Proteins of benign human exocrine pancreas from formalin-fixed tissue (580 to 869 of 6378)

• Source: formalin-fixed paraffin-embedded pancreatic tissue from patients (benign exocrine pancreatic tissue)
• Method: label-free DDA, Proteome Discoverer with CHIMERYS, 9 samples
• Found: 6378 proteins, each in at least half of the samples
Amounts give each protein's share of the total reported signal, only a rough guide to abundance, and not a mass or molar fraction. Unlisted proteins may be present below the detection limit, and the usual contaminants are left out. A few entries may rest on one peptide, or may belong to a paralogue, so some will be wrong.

symbol	name	abundance (%)
MLEC	Malectin	0.028
CNPY2	Protein canopy homolog 2	0.028
VDAC1	Non-selective voltage-gated ion channel VDAC1	0.028
GNMT	Glycine N-methyltransferase	0.028
PTPN11	Tyrosine-protein phosphatase non-receptor type 11	0.028
UBE2V1	Ubiquitin-conjugating enzyme E2 variant 1	0.028
SAMHD1	Deoxynucleoside triphosphate triphosphohydrolase SAMHD1	0.028
ECH1	Delta(3,5)-Delta(2,4)-dienoyl-CoA isomerase, mitochondrial	0.028
ST13	Hsc70-interacting protein	0.028
CLU	Clusterin	0.028
HSD17B12	Very-long-chain 3-oxoacyl-CoA reductase	0.027
EIF3F	Eukaryotic translation initiation factor 3 subunit F	0.027
HNRNPL	Heterogeneous nuclear ribonucleoprotein L	0.027
MTCH2	Mitochondrial carrier homolog 2	0.027
SF3B1	Splicing factor 3B subunit 1	0.027
UQCRFS1	Cytochrome b-c1 complex subunit Rieske, mitochondrial	0.027
PDHA1	Pyruvate dehydrogenase E1 component subunit alpha, somatic form, mitochondrial	0.027
PPA2	Inorganic pyrophosphatase 2, mitochondrial	0.027
SNTB1	Beta-1-syntrophin	0.027
DCTN1	Dynactin subunit 1	0.027
DCXR	L-xylulose reductase	0.027
IARS2	Isoleucine--tRNA ligase, mitochondrial	0.027
VAT1	Synaptic vesicle membrane protein VAT-1 homolog	0.027
CCS	Copper chaperone for superoxide dismutase	0.027
SEPTIN2	Septin-2	0.027
AKR7A2	Aflatoxin B1 aldehyde reductase member 2	0.027
FARSA	Phenylalanine--tRNA ligase alpha subunit	0.027
TPM4	Tropomyosin alpha-4 chain	0.027
OLA1	Obg-like ATPase 1	0.027
GAMT	Guanidinoacetate N-methyltransferase	0.026
SRSF1	Serine/arginine-rich splicing factor 1	0.026
TST	Thiosulfate sulfurtransferase	0.026
FAM162A	Protein FAM162A	0.026
GMPPA	Mannose-1-phosphate guanylyltransferase regulatory subunit alpha	0.026
MACROH2A2	Core histone macro-H2A.2	0.026
UTRN	Utrophin	0.026
AK2	Adenylate kinase 2, mitochondrial	0.026
AK3	GTP:AMP phosphotransferase AK3, mitochondrial	0.026
OGN	Mimecan	0.026
DYNLL1	Dynein light chain 1, cytoplasmic	0.026
PSMB1	Proteasome subunit beta type-1	0.026
SEC63	Translocation protein SEC63 homolog	0.026
CYC1	Cytochrome c1, heme protein, mitochondrial	0.025
DHX15	ATP-dependent RNA helicase DHX15	0.025
ELAPOR1	Endosome/lysosome-associated apoptosis and autophagy regulator 1	0.025
AP3D1	AP-3 complex subunit delta-1	0.025
GOT1	Aspartate aminotransferase, cytoplasmic	0.025
SCFD1	Sec1 family domain-containing protein 1	0.025
ESD	S-formylglutathione hydrolase	0.025
PTGFRN	Prostaglandin F2 receptor negative regulator	0.025
SEC24C	Protein transport protein Sec24C	0.025
KIF5B	Kinesin-1 heavy chain	0.025
IMPDH2	Inosine-5'-monophosphate dehydrogenase 2	0.025
PACSIN2	Protein kinase C and casein kinase substrate in neurons protein 2	0.025
GMDS	GDP-mannose 4,6 dehydratase	0.025
APRT	Adenine phosphoribosyltransferase	0.025
SUCLG1	Succinate--CoA ligase [ADP/GDP-forming] subunit alpha, mitochondrial	0.025
COPE	Coatomer subunit epsilon	0.025
TECR	Very-long-chain enoyl-CoA reductase	0.025
ERLIN2	Erlin-2	0.025
PCCA	Propionyl-CoA carboxylase alpha chain, mitochondrial	0.025
NDUFV1	NADH dehydrogenase [ubiquinone] flavoprotein 1, mitochondrial	0.025
FASN	Fatty acid synthase	0.025
AKR1C3	Aldo-keto reductase family 1 member C3	0.025
MAOB	Amine oxidase [flavin-containing] B	0.025
BLVRB	Flavin reductase (NADPH)	0.025
CARS1	Cysteine--tRNA ligase, cytoplasmic	0.025
C4A	Complement C4-A	0.025
GSTK1	Glutathione S-transferase kappa 1	0.025
HARS1	Histidine--tRNA ligase, cytoplasmic	0.025
PSMB5	Proteasome subunit beta type-5	0.025
PSME1	Proteasome activator complex subunit 1	0.025
LRBA	Lipopolysaccharide-responsive and beige-like anchor protein	0.025
CTRL	Chymotrypsin-like protease CTRL-1	0.025
LASP1	LIM and SH3 domain protein 1	0.024
PMM2	Phosphomannomutase 2	0.024
ARMCX3	Armadillo repeat-containing X-linked protein 3	0.024
HADH	Hydroxyacyl-coenzyme A dehydrogenase, mitochondrial	0.024
MAPK1	Mitogen-activated protein kinase 1	0.024
HNRNPDL	Heterogeneous nuclear ribonucleoprotein D-like	0.024
IDH3A	Isocitrate dehydrogenase [NAD] subunit alpha, mitochondrial	0.024
XPO1	Exportin-1	0.024
PRELP	Prolargin	0.024
HNRNPR	Heterogeneous nuclear ribonucleoprotein R	0.024
PCBD1	Pterin-4-alpha-carbinolamine dehydratase	0.024
RAB3A	Ras-related protein Rab-3A	0.024
MYL6	Myosin light polypeptide 6	0.024
ANXA11	Annexin A11	0.024
RPS27L	Ribosomal protein eS27-like	0.024
TNPO1	Transportin-1	0.024
TPST2	Protein-tyrosine sulfotransferase 2	0.024
CALU	Calumenin	0.024
RAB1A	Ras-related protein Rab-1A	0.024
COX5A	Cytochrome c oxidase subunit 5A, mitochondrial	0.024
CDC42	Cell division control protein 42 homolog	0.023
GPSM3	G-protein-signaling modulator 3	0.023
AKR1B1	Aldo-keto reductase family 1 member B1	0.023
GSTT1	Glutathione S-transferase theta-1	0.023
ERP29	Endoplasmic reticulum resident protein 29	0.023
APEX1	DNA repair nuclease/redox regulator APEX1	0.023
HSD17B4	Peroxisomal multifunctional enzyme type 2	0.023
CTTN	Src substrate cortactin	0.023
SUCLA2	Succinate--CoA ligase [ADP-forming] subunit beta, mitochondrial	0.023
RAB7A	Ras-related protein Rab-7a	0.023
PSMC2	26S proteasome regulatory subunit 7	0.023
PSMA7	Proteasome subunit alpha type-7	0.023
PSMA6	Proteasome subunit alpha type-6	0.023
ANXA1	Annexin A1	0.023
BCAT1	Branched-chain-amino-acid aminotransferase, cytosolic	0.023
S100A9	Protein S100-A9	0.023
ACSS1	Acetyl-coenzyme A synthetase 2-like, mitochondrial	0.023
PSMD3	26S proteasome non-ATPase regulatory subunit 3	0.023
CBR1	Carbonyl reductase [NADPH] 1	0.023
LGALS4	Galectin-4	0.022
RAB35	Ras-related protein Rab-35	0.022
EIF2S2	Eukaryotic translation initiation factor 2 subunit 2	0.022
SET	Protein SET	0.022
TM9SF2	Transmembrane 9 superfamily member 2	0.022
ABCE1	ATP-binding cassette sub-family E member 1	0.022
RPL7L1	Ribosomal protein uL30-like	0.022
NDUFS2	NADH dehydrogenase [ubiquinone] iron-sulfur protein 2, mitochondrial	0.022
DPM1	Dolichol-phosphate mannosyltransferase subunit 1	0.022
GLO1	Lactoylglutathione lyase	0.022
COL1A1	Collagen alpha-1(I) chain	0.022
PSMB2	Proteasome subunit beta type-2	0.022
DDRGK1	DDRGK domain-containing protein 1	0.022
GATD3B		0.022
LAMB1	Laminin subunit beta-1	0.022
EVPL	Envoplakin	0.022
PSMA3	Proteasome subunit alpha type-3	0.022
CDK5RAP3	CDK5 regulatory subunit-associated protein 3	0.022
CIP2A	Protein CIP2A	0.022
PSMA5	Proteasome subunit alpha type-5	0.022
CMAS	N-acylneuraminate cytidylyltransferase	0.022
IPO5	Importin-5	0.022
PREP	Prolyl endopeptidase	0.022
PCYOX1	Prenylcysteine oxidase 1	0.022
GBE1	1,4-alpha-glucan-branching enzyme	0.022
YBX3	Y-box-binding protein 3	0.022
AP1G1	AP-1 complex subunit gamma-1	0.022
ALG5	Dolichyl-phosphate beta-glucosyltransferase	0.021
TMED7	Transmembrane emp24 domain-containing protein 7	0.021
TRIM36	E3 ubiquitin-protein ligase TRIM36	0.021
DBI	Acyl-CoA-binding protein	0.021
CYFIP1	Cytoplasmic FMR1-interacting protein 1	0.021
XPNPEP3	Xaa-Pro aminopeptidase 3	0.021
MAT2A	S-adenosylmethionine synthase isoform type-2	0.021
MAP4	Microtubule-associated protein 4	0.021
HSPA4	Heat shock 70 kDa protein 4	0.021
LRRC47	Leucine-rich repeat-containing protein 47	0.021
TNC	Tenascin	0.021
EIF3H	Eukaryotic translation initiation factor 3 subunit H	0.021
LGALS2	Galectin-2	0.021
OPA1	Dynamin-like GTPase OPA1, mitochondrial	0.021
PSMF1	Proteasome inhibitor PI31 subunit	0.021
NID2	Nidogen-2	0.021
LONP1	Lon protease homolog, mitochondrial	0.021
ARPC4	Actin-related protein 2/3 complex subunit 4	0.021
UPF1	Regulator of nonsense transcripts 1	0.021
RNASE1	Ribonuclease pancreatic	0.021
CYB5R1	NADH-cytochrome b5 reductase 1	0.021
VWF	von Willebrand factor	0.021
FKBP4	Peptidyl-prolyl cis-trans isomerase FKBP4	0.021
PAFAH1B1	Platelet-activating factor acetylhydrolase IB subunit beta	0.021
HP1BP3	Heterochromatin protein 1-binding protein 3	0.021
SRP54	Signal recognition particle subunit SRP54	0.02
LCP1	Plastin-2	0.02
RANBP1	Ran-specific GTPase-activating protein	0.02
AP3B1	AP-3 complex subunit beta-1	0.02
RPL37A	Large ribosomal subunit protein eL43	0.02
VCAN	Versican core protein	0.02
MCCC2	Methylcrotonoyl-CoA carboxylase beta chain, mitochondrial	0.02
ERO1B	ERO1-like protein beta	0.02
MYO6	Unconventional myosin-VI	0.02
PFKM	ATP-dependent 6-phosphofructokinase, muscle type	0.02
OSTC	Oligosaccharyltransferase complex subunit OSTC	0.02
OSBP	Oxysterol-binding protein 1	0.02
RAB6A	Ras-related protein Rab-6A	0.02
AKR1E2	1,5-anhydro-D-fructose reductase	0.02
ASNS	Asparagine synthetase [glutamine-hydrolyzing]	0.02
SLC4A4	Electrogenic sodium bicarbonate cotransporter 1	0.02
APOB	Apolipoprotein B-100	0.02
VDAC3	Non-selective voltage-gated ion channel VDAC3	0.02
S100A6	Protein S100-A6	0.02
HM13	Signal peptide peptidase	0.02
STAT3	Signal transducer and activator of transcription 3	0.02
ATP9A	Probable phospholipid-transporting ATPase IIA	0.02
PPP1CA	Serine/threonine-protein phosphatase PP1-alpha catalytic subunit	0.02
FKBP2	Peptidyl-prolyl cis-trans isomerase FKBP2	0.02
DAD1	Dolichyl-diphosphooligosaccharide--protein glycosyltransferase subunit DAD1	0.02
IMPA2	Inositol monophosphatase 2	0.02
TMED4	Transmembrane emp24 domain-containing protein 4	0.02
MYOF	Myoferlin	0.02
CUZD1	CUB and zona pellucida-like domain-containing protein 1	0.02
HMGCS2	Hydroxymethylglutaryl-CoA synthase, mitochondrial	0.02
PSMD6	26S proteasome non-ATPase regulatory subunit 6	0.02
PSAP	Prosaposin	0.02
TRAM1	Translocating chain-associated membrane protein 1	0.02
PLS3	Plastin-3	0.02
KNG1	Kininogen-1	0.02
SERPINH1	Serpin H1	0.02
AP2A2	AP-2 complex subunit alpha-2	0.019
DCTN2	Dynactin subunit 2	0.019
COL1A2	Collagen alpha-2(I) chain	0.019
EMILIN1	EMILIN-1	0.019
TRIM28	Transcription intermediary factor 1-beta	0.019
COL14A1	Collagen alpha-1(XIV) chain	0.019
SNRPD1	Small nuclear ribonucleoprotein Sm D1	0.019
NAPA	Alpha-soluble NSF attachment protein	0.019
ECI1	Enoyl-CoA delta isomerase 1, mitochondrial	0.019
CDH1	Cadherin-1	0.019
RPL38	Large ribosomal subunit protein eL38	0.019
HDGF	Hepatoma-derived growth factor	0.019
POTEI	POTE ankyrin domain family member I	0.019
RAB5C	Ras-related protein Rab-5C	0.019
CPA3	Mast cell carboxypeptidase A	0.019
SOD3	Extracellular superoxide dismutase [Cu-Zn]	0.019
PSMD1	26S proteasome non-ATPase regulatory subunit 1	0.019
TGM2	Protein-glutamine gamma-glutamyltransferase 2	0.019
S100A4	Protein S100-A4	0.019
SRM	Spermidine synthase	0.019
HKDC1	Hexokinase HKDC1	0.019
TMEM205	Transmembrane protein 205	0.019
MRPL15	Large ribosomal subunit protein uL15m	0.019
SERPINI2	Serpin I2	0.019
INS-IGF2	Insulin, isoform 2	0.019
DNAJC3	DnaJ homolog subfamily C member 3	0.019
ASL	Argininosuccinate lyase	0.019
CAPZA1	F-actin-capping protein subunit alpha-1	0.019
SLC25A22	Mitochondrial glutamate carrier 1	0.019
ASAH1	Acid ceramidase	0.019
EPB41L2	Band 4.1-like protein 2	0.019
CAD	Multifunctional protein CAD	0.019
MYO1D	Unconventional myosin-Id	0.019
CSTB	Cystatin-B	0.019
SLC25A1	Tricarboxylate transport protein, mitochondrial	0.019
PSMD5	26S proteasome non-ATPase regulatory subunit 5	0.018
UBA5	Ubiquitin-like modifier-activating enzyme 5	0.018
CHDH	Choline dehydrogenase, mitochondrial	0.018
SLC25A4	ADP/ATP translocase 1	0.018
AIMP1	Aminoacyl tRNA synthase complex-interacting multifunctional protein 1	0.018
ALDH5A1	Succinate-semialdehyde dehydrogenase, mitochondrial	0.018
TRIM25	E3 ubiquitin/ISG15 ligase TRIM25	0.018
AFDN	Afadin	0.018
EIF5B	Eukaryotic translation initiation factor 5B	0.018
SEC13	Protein SEC13 homolog	0.018
SPAG9	C-Jun-amino-terminal kinase-interacting protein 4	0.018
MACF1	Microtubule-actin cross-linking factor 1, isoforms 1/2/3/4/5	0.018
CEP170	Centrosomal protein of 170 kDa	0.018
HNRNPUL1	Heterogeneous nuclear ribonucleoprotein U-like protein 1	0.018
USP5	Ubiquitin carboxyl-terminal hydrolase 5	0.018
ATP1B1	Sodium/potassium-transporting ATPase subunit beta-1	0.018
OTUB1	Ubiquitin thioesterase OTUB1	0.018
MARCKS	Myristoylated alanine-rich C-kinase substrate	0.018
STT3B	Dolichyl-diphosphooligosaccharide--protein glycosyltransferase subunit STT3B	0.018
LGALS3	Galectin-3	0.018
EML2	Echinoderm microtubule-associated protein-like 2	0.018
HSDL2	Hydroxysteroid dehydrogenase-like protein 2	0.018
FDXR	NADPH:adrenodoxin oxidoreductase, mitochondrial	0.018
CTH	Cystathionine gamma-lyase	0.018
FMN1	Formin-1	0.018
LAMA5	Laminin subunit alpha-5	0.018
PSMD13	26S proteasome non-ATPase regulatory subunit 13	0.018
EIF3D	Eukaryotic translation initiation factor 3 subunit D	0.018
GNA13	Guanine nucleotide-binding protein subunit alpha-13	0.018
GSTM2	Glutathione S-transferase Mu 2	0.018
KCTD14	BTB/POZ domain-containing protein KCTD14	0.018
GSPT1	Eukaryotic peptide chain release factor GTP-binding subunit ERF3A	0.017
PDLIM5	PDZ and LIM domain protein 5	0.017
PSMC1	26S proteasome regulatory subunit 4	0.017
SAR1B	Small COPII coat GTPase SAR1B	0.017
ALAD	Delta-aminolevulinic acid dehydratase	0.017
EFTUD2	116 kDa U5 small nuclear ribonucleoprotein component	0.017
SSR1	Translocon-associated protein subunit alpha	0.017
NUTF2	Nuclear transport factor 2	0.017
SF3B3	Splicing factor 3B subunit 3	0.017
DDX46	Probable ATP-dependent RNA helicase DDX46	0.017
H1-5	Histone H1.5	0.017
GART	Trifunctional purine biosynthetic protein adenosine-3	0.017
PGLS	6-phosphogluconolactonase	0.017
GSTO1	Glutathione S-transferase omega-1	0.017
ANXA3	Annexin A3	0.017
IGHM	Immunoglobulin heavy constant mu	0.017
RPL36A	Large ribosomal subunit protein eL42	0.017
HUWE1	E3 ubiquitin-protein ligase HUWE1	0.017
PRPS1	Ribose-phosphate pyrophosphokinase 1	0.017
SLC25A20	Mitochondrial carnitine/acylcarnitine carrier protein	0.017
RPL28	Large ribosomal subunit protein eL28	0.017
WARS1	Tryptophan--tRNA ligase, cytoplasmic	0.017
SERPINC1	Antithrombin-III	0.017